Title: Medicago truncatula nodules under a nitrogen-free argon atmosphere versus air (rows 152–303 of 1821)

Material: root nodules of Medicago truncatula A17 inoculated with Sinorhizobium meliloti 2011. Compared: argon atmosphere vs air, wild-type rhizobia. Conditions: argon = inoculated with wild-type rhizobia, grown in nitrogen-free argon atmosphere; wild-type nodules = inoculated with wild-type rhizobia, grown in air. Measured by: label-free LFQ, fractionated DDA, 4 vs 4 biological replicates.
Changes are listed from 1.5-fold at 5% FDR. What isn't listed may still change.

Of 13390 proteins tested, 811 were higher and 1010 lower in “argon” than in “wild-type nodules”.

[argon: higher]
* G7IY54 – Indole-3-acetate O-methyltransferase-like protein  3.3-fold, 4/4 agree
* MTR_2g073560 – Cysteine-rich RLK (Receptor-like kinase) protein [A0A072VAD0]  3.3-fold, 4/4 agree
* 11418861 – Peroxidase [G7IBF6]  3.3-fold, 4/4 agree
* 11405415 – Pectinesterase [G7IVH5]  3.3-fold, 4/4 agree
* 25497288 – Late embryogenesis abundant protein [A0A072UCB3]  3.3-fold, 4/4 agree
* 25486103 – Extracellular dermal glycoprotein [A0A072V549]  3.3-fold, 4/4 agree
* 25493460 – Caffeoyl-CoA 3-O-methyltransferase [A0A072UQ24]  3.3-fold, 4/4 agree
* 11416176 – Lipid transfer protein [G7KKR0]  3.3-fold, 4/4 agree
* 25499608 – Pectinesterase [A0A072U4Y4]  3.3-fold, 4/4 agree
* 25484963 – Caffeic acid O-methyltransferase [A0A072VZR2]  3.2-fold, 4/4 agree
* 25484014 – Serine/Threonine kinase stpk-V protein [A0A072VKU5]  3.2-fold, 4/4 agree
* MTR_7g025130 – Cysteine/histidine-rich C1 domain protein [A2Q6B0]  3.2-fold, 4/4 agree
* cah – Carbonic anhydrase from Sinorhizobium meliloti  3.2-fold, 4/4 agree
* 25490143 – Malic enzyme [A0A072VD34]  3.2-fold, 4/4 agree
* 11429351 – Phenylalanine ammonia-lyase [G7K0Q0]  3.2-fold, 4/4 agree
* 11435265 – Glycosyltransferase [G7L4W6]  3.2-fold, 4/4 agree
* 11441778 – Xyloglucan endotransglucosylase/hydrolase [G7JD12]  3.2-fold, 4/4 agree
* 11422141 – Putative ribonuclease T(2) [G7KFA3]  3.2-fold, 4/4 agree
* 11420052 – Disease-resistance response protein [G7IMZ2]  3.1-fold, 4/4 agree
* 11433210 – Glutamate dehydrogenase [G7JYL4]  3.1-fold, 4/4 agree
* 25482366 – Bidirectional sugar transporter SWEET [A0A072VFR0]  3.1-fold, 3/3 agree
* 11440541 – Chitinase (Class Ib) / Hevein [G7LA76]  3.1-fold, 4/4 agree
* 11443462 – Pmr5/Cas1p GDSL/SGNH-like acyl-esterase family protein [G7JPN2]  3.1-fold, 4/4 agree
* 25493068 – Cytochrome P450 family flavone synthase [A0A072UMG5]  3.1-fold, 4/4 agree
* G7LHE4 – LRR receptor-like kinase  3.1-fold, 3/3 agree
* 11410822 – Putative xenobiotic-transporting ATPase [G7JCQ3]  3.1-fold, 4/4 agree
* MTR_6g070890 – Late embryogenesis abundant protein [G7KQ92]  3.1-fold, 4/4 agree
* 25493355 – Reticuline oxidase-like protein [A0A072UNR7]  3.1-fold, 4/4 agree
* 11425204 – Dirigent protein [G7KWC7]  3.1-fold, 4/4 agree
* 25497590 – Anthocyanin 5-aromatic acyltransferase [A0A072TX26]  3.1-fold, 4/4 agree
* 11444739 – 12-oxophytodienoate reductase-like protein [B7FI39]  3-fold, 4/4 agree
* 25493396 – LRR receptor-like kinase family protein [A0A072UZX7]  3-fold, 4/4 agree
* 25496611 – Oxidoreductase family, NAD-binding rossmann fold protein [A0A072UAI0]  3-fold, 4/4 agree
* 11419688 – ABC transporter B family protein [G7KJZ1]  3-fold, 4/4 agree
* MTR_4g088190 – Isoflavone 4-O-methyltransferase [A0A072UNK8]  3-fold, 4/4 agree
* G7I9W3 – Fructan exohydrolase  3-fold, 4/4 agree
* 11411738 – Transmembrane protein, putative [G7JHW6]  3-fold, 4/4 agree
* 11439678 – 3-oxo-delta(4,5)-steroid 5-beta-reductase-like protein [G7JMD3]  3-fold, 4/4 agree
* 25499460 – Harpin-induced-like protein [A0A072U3B3]  3-fold, 4/4 agree
* 11436499 – Cysteine-rich RLK (Receptor-like kinase) protein [G7KY09]  3-fold, 4/4 agree
* 11424424 – Dirigent protein [G7I8H9]  3-fold, 4/4 agree
* G7IW34 – NADPH:quinone oxidoreductase-like protein  2.9-fold, 4/4 agree
* 11428131 – Acidic endochitinase [G7ID31]  2.9-fold, 4/4 agree
* 25493354 – Reticuline oxidase-like protein [G8A1B3]  2.9-fold, 4/4 agree
* 11409080 – Glutathione S-transferase, amino-terminal domain protein [Q1RSI2]  2.9-fold, 4/4 agree
* MTR_4g120950 – Nodulin-13 [A0A072USL1]  2.9-fold, 4/4 agree
* 25491097 – Glutathione S-transferase, amino-terminal domain protein [I3S5Q9]  2.9-fold, 4/4 agree
* 11433785 – Clathrin assembly protein [G7J365]  2.9-fold, 4/4 agree
* MTR_6g090605 – Carbohydrate-binding protein of the ER protein [A0A072UCQ8]  2.9-fold, 4/4 agree
* 11429686 – Peroxidase [G7KH18]  2.9-fold, 4/4 agree
* 11421441 – Receptor-like serine/threonine-protein kinase [G7J708]  2.9-fold, 4/4 agree
* 11434759 – Glycosyltransferase [A6XNC1]  2.9-fold, 4/4 agree
* ndiB – Putative nutrient deprivation-induced protein from Sinorhizobium meliloti  2.9-fold, 4/4 agree
* 25485356 – Putative transferase [B7FMR5]  2.9-fold, 4/4 agree
* 11428337 – Peroxidase [G7IF04]  2.9-fold, 4/4 agree
* 11406098 – Cysteine-rich RLK (Receptor-like kinase) protein [G7J7V5]  2.9-fold, 4/4 agree
* G7J9Z8 – 2-nitropropane dioxygenase-like protein  2.9-fold, 4/4 agree
* 11442012 – Purple acid phosphatase [G7L615]  2.9-fold, 4/4 agree
* 25495709 – Putative amino acid transporter, transmembrane domain-containing protein [A0A072U700]  2.9-fold, 4/4 agree
* 11427516 – Calcium-dependent lipid-binding (CaLB domain) family protein [G7KBR2]  2.9-fold, 4/4 agree
* 25495960 – Glycosyltransferase [A6XNC3]  2.9-fold, 4/4 agree
* 11408499 – Putative nepenthesin [G7I467]  2.9-fold, 4/4 agree
* 11412842 – Putative sinapate 1-glucosyltransferase [G7KED4]  2.8-fold, 4/4 agree
* 11416497 – Phosphoenolpyruvate carboxykinase [G7KF50]  2.8-fold, 4/4 agree
* 11424815 – GDP-mannose 4,6 dehydratase-like protein [A0A072UDQ2]  2.8-fold, 4/4 agree
* 11409926 – Glutathione S-transferase [G7L6G9]  2.8-fold, 4/4 agree
* 25502022 – Pathogenesis-related thaumatin family protein [A0A072TVX9]  2.8-fold, 4/4 agree
* 11405818 – Glutathione S-transferase [G7L5M2]  2.8-fold, 4/4 agree
* 25496290 – Peroxidase [A0A072UAE2]  2.8-fold, 4/4 agree
* MTR_3g118390 – Chitinase (Class I) / Hevein [G7J999]  2.8-fold, 4/4 agree
* 11409419 – Glutathione S-transferase, amino-terminal domain protein [G7L6H6]  2.8-fold, 4/4 agree
* MTR_7g082400 – Receptor-like kinase [G7KUC9]  2.8-fold, 2/2 agree
* 25501594 – Chitinase (Class Ib) / Hevein [A0A072TT91]  2.8-fold, 4/4 agree
* G7JAB0 – Pathogenic type III effector avirulence factor Avr AvrRpt-cleavage: cleavage site protein  2.8-fold, 4/4 agree
* A0A072VAC6 – LRR receptor-like kinase  2.8-fold, 2/2 agree
* 25500921 – GDSL-like lipase/acylhydrolase [A0A072TNE0]  2.8-fold, 4/4 agree

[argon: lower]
* 11443550 – Cytochrome P450 family 71 protein from Medicago truncatula  2.8-fold, 4/4 agree
* MTR_5g064915 – Transmembrane protein, putative from Medicago truncatula  2.8-fold, 4/4 agree
* MTR_7g074360 – STIG1-like protein from Medicago truncatula  2.8-fold, 4/4 agree
* G7KF15 – Putative CRAL-TRIO lipid binding domain, CRAL/TRIO domain-containing protein from Medicago truncatula  2.8-fold, 4/4 agree
* dppF1 – Oligopeptide ABC transporter,ATP-binding component from Sinorhizobium meliloti  2.8-fold, 4/4 agree
* 25501148 – Polyketide cyclase/dehydrase and lipid transporter from Medicago truncatula  2.8-fold, 3/3 agree
* plsC – Lysophosphatidic acid acyl transferase from Sinorhizobium meliloti  2.8-fold, 4/4 agree
* MTR_5g062510 – Nodule Cysteine-Rich (NCR) secreted peptide from Medicago truncatula  2.8-fold, 4/4 agree
* ID:35967188 – hypothetical protein from Sinorhizobium meliloti  2.7-fold, 4/4 agree
* MTR_5g069530 – Nodule Cysteine-Rich (NCR) secreted peptide from Medicago truncatula  2.7-fold, 4/4 agree
* ID:35937682 – hypothetical protein from Sinorhizobium meliloti  2.7-fold, 4/4 agree
* ID:35967474 – Hypothetical protein signal peptide transmembrane from Sinorhizobium meliloti  2.7-fold, 4/4 agree
* metH – putative 5-methyltetrahydrofolate--homocysteine methyltransferase (methionine synthase,vitamin-B12 dependent isozyme) protein from Sinorhizobium meliloti  2.7-fold, 4/4 agree
* ID:35968731 – Hypothetical protein from Sinorhizobium meliloti  2.7-fold, 3/3 agree
* ehuA – ABC-type ectoine/hydroxyectoine transport system,ATP binding protein from Sinorhizobium meliloti  2.7-fold, 4/4 agree
* ID:35937504 – ABC transporter,ATP-binding protein,likely transports mannose,L-lyxose,glucose and sorbose from Sinorhizobium meliloti  2.7-fold, 4/4 agree
* 25492721 – Lipid transfer protein from Medicago truncatula  2.7-fold, 4/4 agree
* mcpU – putative chemoreceptor (methyl-accepting chemotaxis) transmembrane protein from Sinorhizobium meliloti  2.7-fold, 2/2 agree
* lpsL – UDP-glucuronate 5-epimerase from Sinorhizobium meliloti  2.7-fold, 4/4 agree
* MTR_7g088470 – Alpha-L-arabinofuranosidase-like protein from Medicago truncatula  2.7-fold, 4/4 agree
* MTR_5g061800 – Nodule Cysteine-Rich (NCR) secreted peptide from Medicago truncatula  2.7-fold, 4/4 agree
* uvrA – putative excinuclease ABC subunit A (DNA repair ATP-binding) protein from Sinorhizobium meliloti  2.7-fold, 4/4 agree
* mtgA – Putative monofunctional biosynthetic peptidoglycan transglycosylase transmembrane protein from Sinorhizobium meliloti  2.7-fold, 4/4 agree
* dnaE1 – putative DNA polymerase III,alpha chain from Sinorhizobium meliloti  2.6-fold, 4/4 agree
* trmFO – Methylenetetrahydrofolate--tRNA-(uracil-5-)- methyltransferase from Sinorhizobium meliloti  2.6-fold, 4/4 agree
* ID:35968137 – putative MFS permease from Sinorhizobium meliloti  2.6-fold, 4/4 agree
* MTR_4g033900 – Nodule Cysteine-Rich (NCR) secreted peptide from Medicago truncatula  2.6-fold, 4/4 agree
* cfa2 – Cyclopropane-fatty-acyl synthase from Sinorhizobium meliloti  2.6-fold, 4/4 agree
* 11415364 – Eukaryotic-type carbonic anhydrase from Medicago truncatula  2.6-fold, 4/4 agree
* 25485490 – 50S ribosomal protein L15 from Medicago truncatula  2.6-fold, 4/4 agree
* ID:35966774 – putative signal peptide protein from Sinorhizobium meliloti  2.6-fold, 4/4 agree
* tyrS – putative tyrosyl-tRNA synthetase from Sinorhizobium meliloti  2.6-fold, 4/4 agree
* 25492384 – Carboxypeptidase from Medicago truncatula  2.6-fold, 4/4 agree
* groES2 – chaperonin from Sinorhizobium meliloti  2.6-fold, 4/4 agree
* gst12 – putative glutathione S-transferase from Sinorhizobium meliloti  2.6-fold, 4/4 agree
* MTR_0337s0030 – Nodule Cysteine-Rich (NCR) secreted peptide from Medicago truncatula  2.6-fold, 4/4 agree
* rne – putative ribonuclease E from Sinorhizobium meliloti  2.6-fold, 4/4 agree
* 11425686 – Putative transcriptional coactivator Hfi1/Transcriptional adapter 1 from Medicago truncatula  2.6-fold, 2/2 agree
* ID:35967896 – hypothetical protein from Sinorhizobium meliloti  2.6-fold, 2/2 agree
* rnk2 – Putative regulator of nucleoside diphosphate kinase from Sinorhizobium meliloti  2.6-fold, 4/4 agree
* rsmC – putative ribosomal RNA small subunit methyltransferase C from Sinorhizobium meliloti  2.6-fold, 4/4 agree
* hisV – Histidine ABC transporter,ATP-binding protein from Sinorhizobium meliloti  2.6-fold, 4/4 agree
* MTR_7g029760 – Nodule Cysteine-Rich (NCR) secreted peptide from Medicago truncatula  2.6-fold, 3/3 agree
* A0A072U5M5 – Putative NAD(P)H oxidase (H(2)O(2)-forming) from Medicago truncatula  2.5-fold, 4/4 agree
* dnaB – putative replicative DNA helicase from Sinorhizobium meliloti  2.5-fold, 4/4 agree
* ID:35967773 – Putative ATP-binding ABC transporter from Sinorhizobium meliloti  2.5-fold, 4/4 agree
* guaB – putative inosine-5-monophosphate dehydrogenase from Sinorhizobium meliloti  2.5-fold, 4/4 agree
* rpsG – putative 30S ribosomal protein S7 from Sinorhizobium meliloti  2.5-fold, 4/4 agree
* gyaR – putative glyoxylate reductase from Sinorhizobium meliloti  2.5-fold, 4/4 agree
* arcC – ArcC carbamate kinase from Sinorhizobium meliloti  2.5-fold, 4/4 agree
* tolQ – Putative transport transmembrane protein from Sinorhizobium meliloti  2.5-fold, 4/4 agree
* G7JL58 – PLC-like phosphodiesterase superfamily protein from Medicago truncatula  2.5-fold, 4/4 agree
* ndh – Putative NADH dehydrogenase transmembrane protein from Sinorhizobium meliloti  2.5-fold, 4/4 agree
* ddhB – Putative CDP-glucose 4,6-dehydratase from Sinorhizobium meliloti  2.5-fold, 4/4 agree
* 11446057 – Putative S-phase kinase-associated protein from Medicago truncatula  2.5-fold, 4/4 agree
* miaA – putative tRNA delta2-isopentenylpyrophosphate transferase from Sinorhizobium meliloti  2.5-fold, 4/4 agree
* era – putative GTP-binding protein from Sinorhizobium meliloti  2.5-fold, 4/4 agree
* A0A072TZ71 – Oxidoreductase/ferric-chelate reductase from Medicago truncatula  2.5-fold, 4/4 agree
* sufA – Putative FeS assembly scaffold protein from Sinorhizobium meliloti  2.5-fold, 4/4 agree
* MTR_6g057520 – Nodule Cysteine-Rich (NCR) secreted peptide from Medicago truncatula  2.5-fold, 4/4 agree
* nrdJ – Vitamin B12-dependent ribonucleotide reductase from Sinorhizobium meliloti  2.5-fold, 4/4 agree
* 11426411 – Nodule Cysteine-Rich (NCR) secreted peptide from Medicago truncatula  2.5-fold, 4/4 agree
* MTR_4g060370 – Late nodulin from Medicago truncatula  2.5-fold, 4/4 agree
* ID:35966698 – hypothetical protein from Sinorhizobium meliloti  2.5-fold, 4/4 agree
* ID:35968511 – Putative DNA-binding protein from Sinorhizobium meliloti  2.5-fold, 3/3 agree
* thrB – Putative homoserine kinase from Sinorhizobium meliloti  2.5-fold, 4/4 agree
* 11435455 – Eukaryotic aspartyl protease family protein from Medicago truncatula  2.5-fold, 4/4 agree
* etf – putative electron transfer flavoprotein-ubiquinone oxidoreductase from Sinorhizobium meliloti  2.5-fold, 4/4 agree
* MTR_2g098420 – IRK-interacting protein from Medicago truncatula  2.5-fold, 4/4 agree
* ntrC – Nitrogen assimilation regulatory protein from Sinorhizobium meliloti  2.5-fold, 4/4 agree
* senC – Putative electron transport protein SCO1/SenC,cytochrome C oxidase assembly factor from Sinorhizobium meliloti  2.5-fold, 3/3 agree
* G7L1U2 – MtN26 from Medicago truncatula  2.4-fold, 4/4 agree
* ID:35973357 – Putative ATP-dependent RNA helicase from Sinorhizobium meliloti  2.4-fold, 4/4 agree
* MTR_4g063770 – Late nodulin from Medicago truncatula  2.4-fold, 4/4 agree
* nusG – putative transcription antitermination protein from Sinorhizobium meliloti  2.4-fold, 4/4 agree
* ID:35965385 – Putative HTH-type transcriptional regulator from Sinorhizobium meliloti  2.4-fold, 4/4 agree